Title: Caenorhabditis elegans chil-10, CHItinase-Like

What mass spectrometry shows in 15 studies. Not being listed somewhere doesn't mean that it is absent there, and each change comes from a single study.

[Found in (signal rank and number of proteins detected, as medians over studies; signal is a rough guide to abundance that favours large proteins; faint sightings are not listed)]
  young adult — no. 2000 of 5200 (2 studies, 1900 to 2100)
  whole body — no. 2300 of 5100 (3 studies, 1500 to 2700)
  dauer larva — no. 1900 of 3100 (1 study)
  whole animal — no. 2500 of 5000 (3 studies, 2400 to 2700)
  whole organism — no. 2600 of 4700 (4 studies, 2200 to 3100)
  larva — no. 2200 of 3300 (1 study)

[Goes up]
  single whole adult Caenorhabditis elegans worms; adult day 10 vs adult day 1: 2-fold (n=10)
  single whole adult Caenorhabditis elegans worms; adult day 5 vs adult day 1: 2.3-fold (n=11)
  insoluble protein aggregates from Caenorhabditis elegans; day 6 vs day 0, wild type: 1.7-fold (n=3)

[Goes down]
  whole adult Caenorhabditis elegans worms fed E. coli HT115; ncl-1 RNAi vs control RNAi at adult day 2: 1.8-fold (n=5)
  whole adult Caenorhabditis elegans worms fed E. coli HT115; adult day 12 vs adult day 2, both control RNAi: 2.2-fold (n=5)